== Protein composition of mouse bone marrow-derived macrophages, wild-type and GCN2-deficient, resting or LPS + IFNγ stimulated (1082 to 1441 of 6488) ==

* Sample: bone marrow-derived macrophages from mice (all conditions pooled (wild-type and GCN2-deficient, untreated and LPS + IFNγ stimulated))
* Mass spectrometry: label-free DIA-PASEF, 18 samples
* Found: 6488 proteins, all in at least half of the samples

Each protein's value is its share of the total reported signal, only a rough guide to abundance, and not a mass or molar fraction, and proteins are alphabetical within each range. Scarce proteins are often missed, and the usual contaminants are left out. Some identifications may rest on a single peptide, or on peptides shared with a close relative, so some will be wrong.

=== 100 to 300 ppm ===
gene name,description
Aacs,Acetoacetyl-CoA synthetase
Abce1,ATP-binding cassette sub-family E member 1
Abcf1,ATP-binding cassette sub-family F member 1
Abr,Active breakpoint cluster region-related protein
Acadvl,"Very long-chain specific acyl-CoA dehydrogenase, mitochondrial"
Aco1,Cytoplasmic aconitate hydratase
Acot9,"Acyl-coenzyme A thioesterase 9, mitochondrial"
Acp1,Low molecular weight phosphotyrosine protein phosphatase
Actbl2,Beta-actin-like protein 2
Adk,Adenosine kinase
Ahcyl2,Putative adenosylhomocysteinase 3
Aifm1,"Apoptosis-inducing factor 1, mitochondrial"
Aldh3a2,Aldehyde dehydrogenase family 3 member A2
Aldh7a1,Alpha-aminoadipic semialdehyde dehydrogenase
Ampd3,AMP deaminase
Ankfy1,Rabankyrin-5
Ap1s2,AP complex subunit sigma
Ap2a1,AP-2 complex subunit alpha-1
Ap3m1,AP-3 complex subunit mu-1
Apbb1ip,Amyloid beta A4 precursor protein-binding family B member 1-interacting protein
Apeh,Acylamino-acid-releasing enzyme
Arap1,"Arf-GAP with Rho-GAP domain, ANK repeat and PH domain-containing protein 1"
Arf5,ADP-ribosylation factor 5
Arhgap25,Rho GTPase-activating protein 25
Arhgap45,Rho GTPase-activating protein 45
Arhgef2,Rho guanine nucleotide exchange factor 2
Arhgef6,Rho guanine nucleotide exchange factor 6
Arl1,ADP-ribosylation factor-like protein 1
Arl11,ADP-ribosylation factor-like protein 11
Asl,Argininosuccinate lyase
Atg7,Ubiquitin-like modifier-activating enzyme ATG7
Atp5f1d,"ATP synthase F(1) complex subunit delta, mitochondrial"
Atp5mj,"ATP synthase F(0) complex subunit j, mitochondrial"
Atp5mk,"ATP synthase F(0) complex subunit k, mitochondrial"
Atp6v0c,V-type proton ATPase 16 kDa proteolipid subunit c
Baiap2,BAR/IMD domain-containing adapter protein 2
Bak1,Bcl-2 homologous antagonist/killer
Bid,BH3-interacting domain death agonist
Bin2,Bridging integrator 2
Blmh,Bleomycin hydrolase
Brk1,Protein BRICK1
Brox,BRO1 domain-containing protein BROX
Brpf1,Peregrin
Bst2,Bone marrow stromal antigen 2
C1qc,Complement C1q subcomponent subunit C
C5ar1,C5a anaphylatoxin chemotactic receptor 1
Cadm1,Cell adhesion molecule 1
Camk2d,Calcium/calmodulin-dependent protein kinase type II subunit delta
Capn8,Calpain-8
Caprin1,Caprin-1
Cbfb,Core-binding factor subunit beta
Cbr2,Carbonyl reductase [NADPH] 2
Cbx3,Chromobox protein homolog 3
Cd48,CD48 antigen
Cd53,Leukocyte surface antigen CD53
Cd84,SLAM family member 5
Cd9,CD9 antigen
Cdc37,Hsp90 co-chaperone Cdc37
Cers2,Ceramide synthase 2
Cfap157,Cilia- and flagella-associated protein 157
Chmp5,Charged multivesicular body protein 5
Ckap4,Cytoskeleton-associated protein 4
Cnpy3,Protein canopy homolog 3
Commd10,COMM domain-containing protein 10
Commd2,COMM domain-containing protein 2
Copg2,Coatomer subunit gamma-2
Copz1,Coatomer subunit zeta-1
Cpne1,Copine-1
Cpsf6,Cleavage and polyadenylation specificity factor subunit 6
Cpt1a,"Carnitine O-palmitoyltransferase 1, liver isoform"
Crkl,Crk-like protein
Csde1,Cold shock domain-containing protein E1
Ctbp1,C-terminal-binding protein 1
Ctsh,Pro-cathepsin H
Daglb,Diacylglycerol lipase-beta
Dctn3,Dynactin subunit 3
Ddt,D-dopachrome decarboxylase
Ddx19a,ATP-dependent RNA helicase DDX19A
Dennd4c,DENN domain-containing protein 4C
Dglucy,"D-glutamate cyclase, mitochondrial"
Dhfr,Dihydrofolate reductase
Dhx58,ATP-dependent RNA helicase DHX58
Dnaja1,DnaJ homolog subfamily A member 1
Dnajc13,DnaJ heat shock protein family (Hsp40) member C13
Dock8,Dedicator of cytokinesis protein 8
Dync1i2,Cytoplasmic dynein 1 intermediate chain 2
Dync1li2,Cytoplasmic dynein 1 light intermediate chain 2
Dynll1,"Dynein light chain 1, cytoplasmic"
Eif1a,Eukaryotic translation initiation factor 1A
Eif3f,Eukaryotic translation initiation factor 3 subunit F
Eif3g,Eukaryotic translation initiation factor 3 subunit G
Eif3i,Eukaryotic translation initiation factor 3 subunit I
Eif3k,Eukaryotic translation initiation factor 3 subunit K
Eif4e,Eukaryotic translation initiation factor 4E
Eif4g2,Eukaryotic translation initiation factor 4 gamma 2
Eif5,Eukaryotic translation initiation factor 5
Emb,Embigin
Emc8,ER membrane protein complex subunit 8
ENSEMBL:ENSBTAP00000007350,
Eps15,Epidermal growth factor receptor substrate 15
Erlin2,Erlin-2
Erp44,Endoplasmic reticulum resident protein 44
Exoc4,Exocyst complex component 4
Fabp7,"Fatty acid-binding protein, brain"
Fam107b,Protein FAM107B
FAM120A,Constitutive coactivator of PPAR-gamma-like protein 1
Farsa,Phenylalanine--tRNA ligase alpha subunit
Fau,Ubiquitin-like FUBI-ribosomal protein eS30 fusion protein
Fez2,Fasciculation and elongation protein zeta-2
Fhl3,Four and a half LIM domains protein 3
Fkbp15,FK506-binding protein 15
Flii,Protein flightless-1 homolog
Fubp1,Far upstream element-binding protein 1
Fxr1,RNA-binding protein FXR1
G3bp2,Ras GTPase-activating protein-binding protein 2
Galc,Galactocerebrosidase
Galk1,Galactokinase
Galk2,N-acetylgalactosamine kinase
Galnt7,N-acetylgalactosaminyltransferase 7
Gart,Trifunctional purine biosynthetic protein adenosine-3
Gatd3,"Glutamine amidotransferase-like class 1 domain-containing protein 3, mitochondrial"
Gda,Guanine deaminase
Gfus,GDP-L-fucose synthase
Ggh,Gamma-glutamyl hydrolase
Glo1,Lactoylglutathione lyase
Gm20521,Predicted gene 20521
Gmip,GEM-interacting protein
Gnas,Guanine nucleotide-binding protein G(s) subunit alpha isoforms short
Gnb1,Guanine nucleotide-binding protein G(I)/G(S)/G(T) subunit beta-1
Gpd2,"Glycerol-3-phosphate dehydrogenase, mitochondrial"
Gps1,COP9 signalosome complex subunit 1
Gspt1,Eukaryotic peptide chain release factor GTP-binding subunit ERF3A
Gsr,"Glutathione reductase, mitochondrial"
H6pd,GDH/6PGL endoplasmic bifunctional protein
Hadh,"Hydroxyacyl-coenzyme A dehydrogenase, mitochondrial"
Hdac2,Histone deacetylase 2
Hip1,Huntingtin-interacting protein 1
Hk2,Hexokinase-2
Hmgcl,"Hydroxymethylglutaryl-CoA lyase, mitochondrial"
Hnrnpdl,Heterogeneous nuclear ribonucleoprotein D-like
Hnrnph1,Heterogeneous nuclear ribonucleoprotein H
Hpgds,Hematopoietic prostaglandin D synthase
Iars2,"Isoleucine--tRNA ligase, mitochondrial"
Idh3b,Isocitrate dehydrogenase
Ifi35,Interferon-induced 35 kDa protein homolog
Igtp,Immunity-related GTPase family M protein 3
Il1b,Interleukin-1 beta
Ilk,Scaffold protein ILK
Immt,MICOS complex subunit Mic60
Impdh2,Inosine-5'-monophosphate dehydrogenase 2
Irak4,Interleukin-1 receptor-associated kinase 4
Itpa,Inosine triphosphate pyrophosphatase
Ivd,"Isovaleryl-CoA dehydrogenase, mitochondrial"
Khk,Ketohexokinase
Kif5b,Kinesin-1 heavy chain
Klc1,Kinesin light chain
Kpna3,Importin subunit alpha-4
Kpna4,Importin subunit alpha-3
Lamtor1,Ragulator complex protein LAMTOR1
Lamtor2,Ragulator complex protein LAMTOR2
Lars1,"Leucine--tRNA ligase, cytoplasmic"
Lgals9,Galectin-9
Lilrb4a,Leukocyte immunoglobulin-like receptor subfamily B member 4A
Lima1,LIM domain and actin-binding protein 1
Litaf,Lipopolysaccharide-induced tumor necrosis factor-alpha factor homolog
Lpcat2,Lysophosphatidylcholine acyltransferase 2
Lpxn,Leupaxin
Lrpap1,Alpha-2-macroglobulin receptor-associated protein
Lrpprc,"Leucine-rich PPR motif-containing protein, mitochondrial"
Lypla1,Acyl-protein thioesterase 1
Lypla2,Acyl-protein thioesterase 2
Magoh,Protein mago nashi homolog
Man2b2,Epididymis-specific alpha-mannosidase
Map4,Microtubule-associated protein 4
Mapk14,Mitogen-activated protein kinase 14
Mars1,"Methionine--tRNA ligase, cytoplasmic"
Mat2a,S-adenosylmethionine synthase isoform type-2
Mat2b,Methionine adenosyltransferase 2 subunit beta
Metap2,Methionine aminopeptidase 2
Mob1b/Mob1a,MOB kinase activator 1B
Mogs,Mannosyl-oligosaccharide glucosidase
Mrc1,Macrophage mannose receptor 1
Mtap,S-methyl-5'-thioadenosine phosphorylase
Mtarc2,Mitochondrial amidoxime reducing component 2
Mtdh,Protein LYRIC
Mthfd1l,"Monofunctional C1-tetrahydrofolate synthase, mitochondrial"
Mybbp1a,Myb-binding protein 1A
Mydgf,Myeloid-derived growth factor
Myg1,MYG1 exonuclease
Myo1g,Unconventional myosin-Ig
Naa15,"N-alpha-acetyltransferase 15, NatA auxiliary subunit"
Naa25,"N-alpha-acetyltransferase 25, NatB auxiliary subunit"
Naca,"Nascent polypeptide-associated complex subunit alpha, muscle-specific form"
Napg,Gamma-soluble NSF attachment protein
Napsa,Napsin-A
Ncf1,Neutrophil cytosol factor 1
Ndufa10,"NADH dehydrogenase [ubiquinone] 1 alpha subcomplex subunit 10, mitochondrial"
Ndufa13,NADH dehydrogenase [ubiquinone] 1 alpha subcomplex subunit 13
Ndufb10,NADH dehydrogenase [ubiquinone] 1 beta subcomplex subunit 10
Ndufs2,"NADH dehydrogenase [ubiquinone] iron-sulfur protein 2, mitochondrial"
Ndufv1,"NADH dehydrogenase [ubiquinone] flavoprotein 1, mitochondrial"
Nemp1,Nuclear envelope integral membrane protein 1
Niban1,Protein Niban 1
Nipsnap3b,Protein NipSnap homolog 3B
Nnt,"NAD(P) transhydrogenase, mitochondrial"
Nsfl1c,NSFL1 cofactor p47
Nucb1,Nucleobindin-1
Nucb2,Nucleobindin-2
Nudt21,Cleavage and polyadenylation specificity factor subunit 5
Nutf2,Nuclear transport factor 2
P2rx4,P2X purinoceptor
Pak1,Non-specific serine/threonine protein kinase
Parp14,Protein mono-ADP-ribosyltransferase PARP14
Pbdc1,Protein PBDC1
Pccb,"Propionyl-CoA carboxylase beta chain, mitochondrial"
Pcyox1,Prenylcysteine oxidase 1
Pcyt1a,Choline-phosphate cytidylyltransferase A
Pdcd10,Programmed cell death protein 10
Pdcd6,Programmed cell death protein 6
Pdlim5,PDZ and LIM domain protein 5
Pfdn1,Prefoldin subunit 1
Pfdn2,Prefoldin subunit 2
Pfkl,"ATP-dependent 6-phosphofructokinase, liver type"
Pgm1,Phosphoglucomutase-1
Pgm2,Phosphopentomutase
Pgp,Glycerol-3-phosphate phosphatase
Pgrmc2,Membrane-associated progesterone receptor component 2
Pi4k2a,Phosphatidylinositol 4-kinase type 2-alpha
Pla2g4a,Cytosolic phospholipase A2
Plaa,Phospholipase A-2-activating protein
Plbd1,Phospholipase B-like 1
Plcg2,"1-phosphatidylinositol 4,5-bisphosphate phosphodiesterase gamma-2"
Plod3,Multifunctional procollagen lysine hydroxylase and glycosyltransferase LH3
Plpbp,Pyridoxal phosphate homeostasis protein
Pls3,Plastin-3
Pmm1,Phosphomannomutase 1
Pmm2,Phosphomannomutase 2
Pon3,Serum paraoxonase/lactonase 3
Ppig,Peptidyl-prolyl cis-trans isomerase G
Ppp1cc,Serine/threonine-protein phosphatase PP1-gamma catalytic subunit
Ppp2r1b,Serine/threonine-protein phosphatase 2A 65 kDa regulatory subunit A beta isoform
Ppp3cb,Serine/threonine-protein phosphatase 2B catalytic subunit beta isoform
Prex1,"Phosphatidylinositol 3,4,5-trisphosphate-dependent Rac exchanger 1 protein"
Prg2,Bone marrow proteoglycan
Prpf8,Pre-mRNA-processing-splicing factor 8
Psmb9,Proteasome subunit beta
Ptgs2,Prostaglandin G/H synthase 2
Ptms,Parathymosin
Ptpn1,Tyrosine-protein phosphatase non-receptor type 1
Purb,Transcriptional regulator protein Pur-beta
Pygl,"Glycogen phosphorylase, liver form"
Rab11fip1,Rab11 family-interacting protein 1
Rab21,Ras-related protein Rab-21
Rab22a,Ras-related protein Rab-22A
Rab5a,Ras-related protein Rab-5A
Rab9a,Ras-related protein Rab-9A
Rad23b,UV excision repair protein RAD23 homolog B
Rala,Ras-related protein Ral-A
Rangap1,Ran GTPase-activating protein 1
Rap1gds1,Rap1 GTPase-GDP dissociation stimulator 1
Rasa3,Ras GTPase-activating protein 3
Rbm25,RNA-binding protein 25
Rbm3,RNA-binding protein 3
Rcc2,Protein RCC2
Reep5,Receptor expression-enhancing protein
Rigi,Antiviral innate immune response receptor RIG-I
Ripk1,Receptor-interacting serine/threonine-protein kinase 1
Rnf13,E3 ubiquitin-protein ligase RNF13
Rprd1b,Regulation of nuclear pre-mRNA domain-containing protein 1B
Rps24,Small ribosomal subunit protein eS24
Rraga,Ras-related GTP-binding protein A
Rras,Ras-related protein R-Ras
Rtn3,Reticulon-3
RTRAF,"RNA transcription, translation and transport factor protein"
Ruvbl1,RuvB-like 1
Ruvbl2,RuvB-like 2
Sbds,Ribosome maturation protein SBDS
Scn2a,Sodium channel protein type 2 subunit alpha
Sec23b,Protein transport protein Sec23B
Sec24a,Protein transport protein Sec24A
Sec61b,Protein transport protein Sec61 subunit beta
Septin9,Septin-9
Serbp1,SERPINE1 mRNA-binding protein 1
Serpinb9,Leukocyte elastase inhibitor
Sf3a3,Splicing factor 3A subunit 3
Sf3b3,Splicing factor 3B subunit 3
Sfxn3,Sideroflexin-3
Sgta,Small glutamine-rich tetratricopeptide repeat-containing protein alpha
Sh3bp1,SH3 domain-binding protein 1
Sh3kbp1,SH3 domain-containing kinase-binding protein 1
Sirt2,NAD-dependent protein deacetylase sirtuin-2
Skap2,Src kinase-associated phosphoprotein 2
Slc15a4,Solute carrier family 15 member 4
Slc35a4,Probable UDP-sugar transporter protein SLC35A4
Slfn8,Schlafen family member 8
Snrnp200,U5 small nuclear ribonucleoprotein 200 kDa helicase
Snrpa,U1 small nuclear ribonucleoprotein A
Snrpa1,U2 small nuclear ribonucleoprotein A'
Snrpf,Small nuclear ribonucleoprotein F
Snx6,Sorting nexin-6
Sp110,Sp110 nuclear body protein
Spcs1,Microsomal signal peptidase 12 kDa subunit
Spcs3,Signal peptidase complex subunit 3
Spr,Sepiapterin reductase
Sqor,"Sulfide:quinone oxidoreductase, mitochondrial"
Sqstm1,Sequestosome-1
Srsf6,Serine/arginine-rich splicing factor 6
Ssr4,Translocon-associated protein subunit delta
Ssrp1,FACT complex subunit SSRP1
Stat2,Signal transducer and activator of transcription
Steap3,Metalloreductase STEAP3
Sting1,Stimulator of interferon genes protein
Stt3b,Dolichyl-diphosphooligosaccharide--protein glycosyltransferase subunit STT3B
Stx12,Syntaxin-12
Sub1,Activated RNA polymerase II transcriptional coactivator p15
Surf4,Surfeit locus protein 4
Sympk,Symplekin
Sypl1,Synaptophysin-like protein 1
Taok3,Serine/threonine-protein kinase TAO3
Tap2,Antigen peptide transporter 2
Tars1,"Threonine--tRNA ligase 1, cytoplasmic"
Tbcb,Tubulin-folding cofactor B
Thrap3,Thyroid hormone receptor-associated protein 3
Tlr13,Toll-like receptor 13
Tlr2,Toll-like receptor 2
Tm9sf2,Transmembrane 9 superfamily member 2
Tm9sf4,Transmembrane 9 superfamily member 4
Tmco1,Calcium load-activated calcium channel
Tmed4,Transmembrane emp24 domain-containing protein 4
Tmem109,Voltage-gated monoatomic cation channel TMEM109
Tmem160,Transmembrane protein 160
Tmem167a,Protein kish-A
Tmem258,Dolichyl-diphosphooligosaccharide--protein glycosyltransferase subunit TMEM258
Tmem30a,Cell cycle control protein 50A
Tmx1,Thioredoxin-related transmembrane protein 1
Tns3,Tensin-3
Tomm20,Mitochondrial import receptor subunit TOM20 homolog
Top1,DNA topoisomerase 1
Tpm1,Tropomyosin alpha-1 chain
Trap1,"Heat shock protein 75 kDa, mitochondrial"
Trappc3,Trafficking protein particle complex subunit 3
Trappc4,Trafficking protein particle complex subunit 4
Tsn,Translin
Ttll5,Tubulin polyglutamylase TTLL5
Tuba1c,Tubulin alpha-1C chain
Txndc12,Thioredoxin domain-containing protein 12
Uba2,SUMO-activating enzyme subunit 2
Uba7,Ubiquitin-like modifier-activating enzyme 7
Ube2l6,Ubiquitin/ISG15-conjugating enzyme E2 L6
Ube2m,NEDD8-conjugating enzyme Ubc12
Ubr2,E3 ubiquitin-protein ligase UBR2
Uchl3,Ubiquitin carboxyl-terminal hydrolase isozyme L3
Ufc1,Ubiquitin-fold modifier-conjugating enzyme 1
Umps,Uridine 5'-monophosphate synthase
Uqcr10,Cytochrome b-c1 complex subunit 9
Uso1,General vesicular transport factor p115
Vamp3,Vesicle-associated membrane protein 3
Vars1,Valine--tRNA ligase
Vma21,Vacuolar ATPase assembly integral membrane protein Vma21
Washc5,WASH complex subunit 5